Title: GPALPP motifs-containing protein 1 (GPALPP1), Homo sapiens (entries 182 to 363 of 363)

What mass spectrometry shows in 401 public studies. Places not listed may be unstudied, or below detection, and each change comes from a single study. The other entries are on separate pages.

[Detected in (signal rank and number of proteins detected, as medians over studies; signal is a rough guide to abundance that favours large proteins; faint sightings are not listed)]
- A549-ACE2 cells — rank 3800 of 6300 (1 study)
- embryonic stem cells — rank 4500 of 9000 (3 studies, 3700 to 4600)
- iPSC-derived astrocytes (Homo sapiens with JC polyomavirus) — rank 4200 of 7600 (1 study)
- OCI-AML5 cells — rank 3700 of 5900 (1 study)
- brain endothelial cells — rank 4400 of 8500 (1 study)
- iPSC-derived cardiomyocytes — rank 5000 of 11000 (1 study)
- A549 cells (Homo sapiens with Simian adenovirus Y25 with Severe acute respiratory syndrome coronavirus 2) — rank 3900 of 6400 (1 study)
- SaOS-2 cells — rank 4000 of 7000 (1 study)
- A549 cells — rank 4300 of 8000 (7 studies, 3500 to 5500)
- 293T cells (Homo sapiens with Severe acute respiratory syndrome coronavirus 2) — rank 4200 of 7600 (1 study)
- differentiated neural progenitor cells — rank 3700 of 5900 (1 study)
- cerebral organoids — rank 4100 of 7200 (4 studies, 3400 to 4900)
- peripheral blood leukemia cells — rank 3700 of 5800 (1 study)
- liver endothelial cells — rank 4500 of 8400 (1 study)
- MOLM-13 cells — rank 4300 of 7600 (2 studies, 3700 to 4800)
- hESC-derived organoids — rank 4100 of 7200 (1 study)
- 293T cells — rank 4300 of 7600 (1 study)
- SET-2 cells — rank 3800 of 5900 (1 study)
- OCI-Ly1 cells — rank 4400 of 7900 (1 study)
- PANC-1 cells — rank 4400 of 7800 (3 studies, 3300 to 5100)
- KCNR cells — rank 4600 of 8700 (1 study)
- cardiac endothelial cells — rank 4500 of 8400 (1 study)
- telencephalic organoids — rank 3800 of 5900 (1 study)
- H460 cells — rank 4000 of 6500 (1 study)
- NCI-H660 cells — rank 4800 of 9500 (1 study)
- kidney endothelial cells — rank 4600 of 8500 (1 study)
- HCT116 cells — rank 4200 of 7000 (14 studies, middle half 3300 to 4300)
- melanoma cells — rank 4300 of 7400 (1 study)
- UT-7 cells — rank 3800 of 5900 (1 study)
- HepG2 cells — rank 4300 of 7500 (10 studies, middle half 3500 to 4700)
- retinal pigment epithelium — rank 4200 of 7100 (1 study)
- HEL92.1.7 cells — rank 3800 of 5800 (1 study)
- Kasumi-1 cells — rank 3900 of 5900 (1 study)
- Huh7 cells (Homo sapiens with SARS coronavirus) — rank 4000 of 6500 (1 study)
- DAOY cells — rank 4200 of 7000 (1 study)
- NCI-H292 cells — rank 3900 of 6000 (1 study)
- LS174T cells — rank 3900 of 6000 (1 study)
- HaCaT cells — rank 4600 of 8400 (3 studies, 3000 to 4700)
- PC-3 cells — rank 4600 of 8300 (2 studies, 4200 to 5000)
- KM12SM cells — rank 4200 of 6700 (1 study)
- fibroblasts — rank 4300 of 7200 (2 studies, 4200 to 4500)
- metastatic pancreatic ductal adenocarcinoma tumor — rank 4300 of 7000 (1 study)
- iPSC-derived astrocytes — rank 4200 of 6900 (3 studies, 3300 to 4600)
- testis — rank 3900 of 5700 (1 study)
- Calu-3 cells (Homo sapiens with Severe acute respiratory syndrome coronavirus 2) — rank 4400 of 7400 (3 studies, 4300 to 4800)
- blood outgrowth endothelial cells — rank 4700 of 8300 (1 study)
- OPM-2 cells — rank 4600 of 8100 (1 study)
- MM1 cells — rank 4100 of 6400 (2 studies, 3600 to 4700)
- SD-1 cells — rank 3900 of 5700 (1 study)
- HFFF-TERT fibroblasts (Homo sapiens with Human betaherpesvirus 5) — rank 4600 of 7800 (1 study)
- cultured cancer cells — rank 4800 of 8300 (1 study)
- MCF10A cells — rank 4500 of 7400 (3 studies, 4000 to 4800)
- OCI-AML2 cells — rank 4100 of 6100 (1 study)
- KM12C cells — rank 4300 of 6800 (1 study)
- Huh7 cells (Homo sapiens with MERS coronavirus) — rank 4300 of 6900 (1 study)
- LS1034 cells — rank 4700 of 7900 (1 study)
- EA.hy926 cells — rank 4700 of 7900 (2 studies, 4600 to 4800)
- KG-1 cells — rank 4100 of 6000 (1 study)
- SKOV3-IP1 cells — rank 4200 of 6300 (1 study)
- articular chondrocytes — rank 4500 of 7200 (1 study)
- Caco-2 cells (Homo sapiens with Severe acute respiratory syndrome coronavirus 2) — rank 4600 of 7400 (1 study)
- dermal microvascular endothelial cells — rank 4300 of 6500 (1 study)
- HFFF-TERT fibroblasts (Homo sapiens with human cytomegalovirus) — rank 4600 of 7300 (1 study)
- SKM-1 cells — rank 4200 of 6000 (1 study)
- U2OS cells — rank 4900 of 8300 (4 studies, 4000 to 5400)
- Huh7 cells (Homo sapiens with Severe acute respiratory syndrome coronavirus 2) — rank 4700 of 7600 (1 study)
- Calu-3 cells — rank 4600 of 7400 (2 studies, 4300 to 5000)
- cultured breast cell line — rank 4500 of 6900 (1 study)
- GSC456 glioblastoma stem cells — rank 4500 of 7000 (1 study)
- hTERT RPE-1 cells — rank 4800 of 7800 (2 studies, 4500 to 5100)
- iPSC-derived endothelial cells — rank 4500 of 6700 (1 study)
- Huh7 cells — rank 4700 of 7600 (5 studies, 4200 to 6200)
- lung endothelial cells — rank 5000 of 8500 (1 study)
- Mast97 cells — rank 5100 of 8700 (1 study)
- gastric cancer cell lines — rank 4700 of 7500 (1 study)
- SU.86.86 cells — rank 4900 of 7900 (1 study)
- giant cell tumor of bone cells — rank 4600 of 7000 (1 study)
- umbilical vein endothelial cells — rank 4400 of 6500 (1 study)
- NCI-H1975 cells — rank 4900 of 7900 (1 study)
- IMR-90 cells — rank 5100 of 8500 (1 study)
- WM239A cells — rank 4700 of 7200 (1 study)
- A549 cells (Homo sapiens with Influenza A virus) — rank 5200 of 8800 (2 studies, 5100 to 5400)
- lung — rank 5500 of 9800 (2 studies, 5400 to 5700)
- KYSE-270 cells — rank 5100 of 8300 (1 study)
- BE(2)-C cells — rank 4900 of 7400 (1 study)
- glioblastoma cells — rank 5300 of 8700 (2 studies, 4300 to 6300)
- colon goblet cells — rank 4700 of 6800 (1 study)
- LM2 cells — rank 4900 of 7400 (1 study)
- LNCaP cells — rank 5400 of 8800 (1 study)
- SK-MEL-28 cells — rank 6000 of 11000 (1 study)
- microglia — rank 4900 of 7200 (1 study)
- osteosarcoma cells — rank 4900 of 7100 (1 study)
- ovarian tumor — rank 5300 of 8100 (2 studies, 5000 to 5600)
- trophectoderm-like cells — rank 5600 of 8600 (1 study)
- HT-1080 cells — rank 5600 of 8500 (2 studies, 5500 to 5700)
- 1321N1 cells — rank 6400 of 11000 (1 study)
- TT cells — rank 5700 of 8100 (1 study)
- iPSC-derived macrophages — rank 6400 of 9100 (1 study)

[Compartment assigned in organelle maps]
- nucleus — NCI-H1568 cells, NCI-H1975 cells, NCI-H2009 cells, NCI-H727 cells
- nucleosol — HCC827 cells, MCF7 cells, NCI-H322 cells
- cytosol — HEK293 cells, SGBS preadipocytes

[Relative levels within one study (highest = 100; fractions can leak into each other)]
- haematopoietic and lymphoid cancer cell lines 100, autonomic ganglia cancer cell lines 74, large intestine cancer cell lines 71, stomach cancer cell lines 60, down to thyroid cancer cells 27
- PL-21 cells 100, U-937 cells 96, ME-1 cells 88, ML-2 cells 76, down to OCI-AML3 cells 28
- A375 cells 100, SK-MEL-1 cells 56, RPMI-7951 cells 53, SK-MEL-3 cells 53, down to SH-4 cells 35
- SNU-182 cells 100, PH5CH hepatocytes 95, SNU-387 cells 78, HepG2 cells 56, down to HuH-1 cells 20
- Jurkat cells 100, K562 cells 59, A431 cells 54, MCF7 cells 39, down to NCI-H1975 cells 20
- SW1990 cells 100, MIA PaCa-2 cells 99, AsPC-1 cells 75, PANC-1 cells 71, down to Panc 10.05 cells 14
- PH5CM-LTb1 cells 100, PH5CH-LTm cells 86, SNU-182 cells 81, PH5CH cells 77, down to HuH-1 cells 16
- fractions of HEK293T cells: whole 100, microsomes 68, REEP5-positive ER membrane vesicles 49
- fractions of HEK293T cells: whole 100, microsomes 50, SEC61b-positive ER membrane vesicles 23

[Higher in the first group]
- FBL knockdown vs scrambled control, 48 h [cultured human cells]: 1.4-fold (n=3)
- embryoid bodies vs iPSCs [embryoid bodies differentiated from human hi12 iPSCs vs human hi12 induced pluripotent stem cells]: 1.4-fold (n=3)
- embryoid body differentiation vs undifferentiated stem cells [embryoid bodies differentiated from human H9 embryonic stem cells vs human H9 embryonic stem cells]: 1.4-fold (n=3)
- doxycycline-induced SPG7 E409Q vs uninduced (DMSO) [human HEK cells with inducible His-tagged SPG7]: 1.6-fold (n=5)
- day 2 vs day 0 of neuronal differentiation [H9 human embryonic stem cells differentiating into induced neurons by NGN2 induction]: 1.5-fold (n=2)
- day 4 vs day 0 of neuronal differentiation [H9 human embryonic stem cells differentiating into induced neurons by NGN2 induction]: 2.2-fold (n=2)
- day 6 vs day 0 of neuronal differentiation [H9 human embryonic stem cells differentiating into induced neurons by NGN2 induction]: 2.2-fold (n=2)
- day 8 vs day 0 of neuronal differentiation [H9 human embryonic stem cells differentiating into induced neurons by NGN2 induction]: 2.1-fold (n=2); this study has 2 more such comparisons
- iPSC 201B7 vs parental dermal fibroblasts [human induced pluripotent stem cells 201B7 vs human dermal fibroblasts HDF1388 in culture]: 1.6-fold (n=3)
- chronic BRAF-inhibitor resistant vs parental, both DMSO-treated [human K029A melanoma cells]: 1.4-fold (n=3)
- compound T (48 h) vs DMSO [human LNCaP cells]: 1.6-fold (n=3)
- 500 nM brequinar (7 days) vs DMSO [human PaTu-8902 pancreatic cancer cells]: 1.3-fold (n=3)
- 5 uM brequinar (7 days) vs DMSO [human PaTu-8902 pancreatic cancer cells]: 1.7-fold (n=3)
- differentiated vs undifferentiated, wild type [human SH-SY5Y neuroblastoma cells]: 1.9-fold (n=3)

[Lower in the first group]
- DZNep vs vehicle, SARS-CoV-2 infected [human A549-ACE2 cells]: quantified only in SARS-CoV-2 vehicle (n=4)
- EBV infection (4 days) vs uninfected [primary B cells isolated from human peripheral blood and cultured]: 1.4-fold (n=3)
- EBV infection (7 days) vs uninfected [primary B cells isolated from human peripheral blood and cultured]: 1.3-fold (n=3)
- EBV infection (14 days) vs uninfected [primary B cells isolated from human peripheral blood and cultured]: 1.4-fold (n=3)
- EBV infection (28 days) vs uninfected [primary B cells isolated from human peripheral blood and cultured]: 1.3-fold (n=3)
- 1% O2 vs 20% O2 for 7 days [primary human coronary artery endothelial cells cultured for 7 days]: quantified only in 20% O2 (n=5)
- BRG1 knockout after 8 months vs early time point [human HCT116 colorectal cancer cells]: 1.3-fold (n=2)
- HA-tagged Orf9b expression vs mock, in wild-type cells [human HEK293 cells grown on galactose medium]: quantified only in WT mock (n=4)
- POMGNT1 knockout vs wild type [human HEK293T cells]: 1.7-fold (n=5)
- MG132 vs DMSO in cysteine-free medium [human HEK293T cells]: 1.6-fold (n=4)
- replicative senescent vs proliferative, both ATP-supplemented [NP-40-soluble fraction of human IMR90 lung fibroblasts]: 1.8-fold (n=4)
- day 7 of neuronal differentiation vs undifferentiated iPSCs [human KOLF2.1J iPSCs differentiated into neurons in culture]: 1.6-fold (n=5)
- day 10 of neuronal differentiation vs undifferentiated iPSCs [human KOLF2.1J iPSCs differentiated into neurons in culture]: 1.8-fold (n=5)
- day 14 of neuronal differentiation vs undifferentiated iPSCs [human KOLF2.1J iPSCs differentiated into neurons in culture]: 2.1-fold (n=5)
- day 21 of neuronal differentiation vs undifferentiated iPSCs [human KOLF2.1J iPSCs differentiated into neurons in culture]: 2.6-fold (n=5)
- day 28 of neuronal differentiation vs undifferentiated iPSCs [human KOLF2.1J iPSCs differentiated into neurons in culture]: 3-fold (n=5)
- day 5 vs day 3 of doxycycline-induced NGN3 differentiation [human NGN3-inducible iPSC-derived neurons (NGN3m line) differentiated in culture]: 1.5-fold (n=3)
- day 7 of differentiation vs day 0 iPSCs [human Ff-I01 iPSCs differentiated into hepatocyte-like cells in 2D culture]: 1.6-fold (n=3)
- day 11 of differentiation vs day 0 iPSCs [human Ff-I01 iPSCs differentiated into hepatocyte-like cells in 2D culture]: 1.6-fold (n=3)
- day 13 of differentiation vs day 0 iPSCs [human Ff-I01 iPSCs differentiated into hepatocyte-like cells in 2D culture]: 2-fold (n=3)
- day 17 of differentiation vs day 0 iPSCs [human Ff-I01 iPSCs differentiated into hepatocyte-like cells in 2D culture]: 4-fold (n=2)
- day 21 of differentiation vs day 0 iPSCs [human Ff-I01 iPSCs differentiated into hepatocyte-like cells in 2D culture]: 2.4-fold (n=3)
- LNCaP prostate cancer cells vs benign RWPE-1 cells, both in MEM [human LNCaP prostate cancer cells vs human RWPE-1 benign prostate epithelial cells]: 1.6-fold (n=3)
- palbociclib (7 days) vs DMSO, in serum-containing medium [human MDA-MB-231 breast cancer cells]: 1.8-fold (n=2)
- palbociclib (7 days) vs DMSO, serum-free medium for the last 24 h [human MDA-MB-231 breast cancer cells]: 1.6-fold (n=3)
- PC3 prostate cancer cells vs benign RWPE-1 cells, both in MEM [human PC3 prostate cancer cells vs human RWPE-1 benign prostate epithelial cells]: 1.5-fold (n=3)
- day 18 vs day 0 of neuronal induction, 2D culture [human ReNcell neural stem cells differentiated into neurons]: 1.6-fold (n=2)
- day 8 vs day 0 of neuronal induction, 3D culture [human ReNcell neural stem cells differentiated into neurons]: 1.7-fold (n=2)
- day 18 vs day 0 of neuronal induction, 3D culture [human ReNcell neural stem cells differentiated into neurons]: 2.5-fold (n=2)
- FT671 vs DMSO, undifferentiated [human SH-SY5Y neuroblastoma cells]: 1.9-fold (n=3)
- retinoic acid in 10% FBS for 6 days vs undifferentiated [human SH-SY5Y neuroblastoma cells]: 2.5-fold (n=3)
- retinoic acid then retinoic acid plus TPA in 10% FBS for 6 days vs undifferentiated [human SH-SY5Y neuroblastoma cells]: 1.6-fold (n=3)
- CDS2 knockout vs control sgRNA [human SK-MEL-2 melanoma cells]: 1.8-fold (n=4)
- MZ1-resistant vs parental [human SUM159 breast cancer cells]: 1.9-fold (n=4)

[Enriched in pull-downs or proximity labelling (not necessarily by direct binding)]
- TCL1A antibody pull-down vs IgG isotype control [immunoprecipitates from human chronic lymphocytic leukemia cells vs immunoprecipitates from human B-cell lysates]: quantified only in CLL TCL1A IP (n=3)
- TurboID-UPF3B wild type vs TurboID control [proximity-labelled proteins in human Flp-In T-REx 293 UPF3B knockout cells]: quantified only in UPF3B wild type (n=3)
- EYA4-APEX vs cytosolic APEX [APEX proximity-labelling streptavidin pull-downs from human HEK293 cells expressing mu-opioid receptor]: 8.8-fold (n=3)
- full-length RNPS1-TurboID vs NLS-TurboID control [streptavidin pull-downs of biotinylated proteins from human HEK293 Flp-In T-REx cells expressing FLAG-TurboID constructs]: 6.7-fold (n=4)
- RNPS1 C-terminal deletion-TurboID vs NLS-TurboID control [streptavidin pull-downs of biotinylated proteins from human HEK293 Flp-In T-REx cells expressing FLAG-TurboID constructs]: 2.2-fold (n=4)
- full-length RNPS1-UltraID vs NLS-UltraID control [streptavidin pull-downs of biotinylated proteins from human HEK293 Flp-In T-REx cells expressing Myc-UltraID constructs]: quantified only in RNPS1 full-length (n=4)
- BirA*Flag-tLT330 pull-down vs BirA*Flag alone [streptavidin pull-downs from human HEK293 cells]: 2.6-fold (n=3)
- TTC33-EGFP pull-down vs non-tagged control [anti-GFP pull-downs from human HEK293-derived cells]: 3.1-fold (n=3)
- PSMA4-BirA* pull-down vs BirA* alone [streptavidin pull-downs from human HEK293T (Flp-In T-REx 293) cells with tetracycline-induced expression of the biotin ligase BirA*, grown with biotin]: 3.3-fold (n=4)
- IRF9-TurboID vs TurboID-GFP, both with IFN-α2 for 20 min [streptavidin pull-downs of biotinylated proteins from human MRC-5/hTERT lung fibroblasts expressing TurboID fusions]: quantified only in IRF9 20 min (n=3)
- IRF9-TurboID vs TurboID-GFP, both with IFN-α2 for 120 min [streptavidin pull-downs of biotinylated proteins from human MRC-5/hTERT lung fibroblasts expressing TurboID fusions]: quantified only in IRF9 120 min (n=3)
- C/EBPα p30-BirA vs BirA alone [neutravidin pull-downs of biotinylated proteins from human NB4 cells expressing BirA ligase]: 3.1-fold (n=4)

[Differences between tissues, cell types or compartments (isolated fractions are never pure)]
- nuclear fraction vs cytoplasmic fraction [Homo sapiens HEK293F cells]: 2.3-fold higher (n=4)
- microsomes vs cell lysate [human HEK293T cells expressing cleavable epitope-tagged REEP5]: 1.5-fold lower (n=3)
- microsomes vs cell lysate [human HEK293T cells expressing cleavable epitope-tagged SEC61b]: 1.9-fold lower (n=3)
- HepG2 cells vs PH5CH hepatocytes [Homo sapiens]: 1.7-fold lower (n=3)
- HLE cells vs PH5CH hepatocytes [Homo sapiens]: 2.6-fold lower (n=3)
- nucleus vs cytosol [human neural stem cells]: 1.8-fold higher (n=4)

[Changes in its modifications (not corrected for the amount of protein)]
- S105 phosphorylation (Q8IXQ4): calcium ionophore-derived EVs (30 min) vs PBS [human HMEC-1 microvascular endothelial cells]: 2.5-fold lower (n=3)
- S105 phosphorylation (Q8IXQ4): 2 µM rosiglitazone vs solvent control [differentiated human SGBS adipocytes at day 12]: 2.9-fold higher (n=4)
- S105 phosphorylation (Q8IXQ4): 4 days vs 0 min of differentiation [human pluripotent stem cells differentiating into cerebral organoids]: 1.3-fold higher (n=4)
- S105 phosphorylation (Q8IXQ4): 8 days vs 0 min of differentiation [human pluripotent stem cells differentiating into cerebral organoids]: 1.4-fold higher (n=4)
- S105 phosphorylation (Q8IXQ4): MRTX1257 (72 h) vs DMSO [human SW837 colorectal cancer cells]: 1.4-fold higher (n=4)
- T138 and/or S140 and/or S141 phosphorylation (Q8IXQ4): okadaic acid vs untreated [human retinal pigment epithelial cells]: 1.5-fold lower (n=3)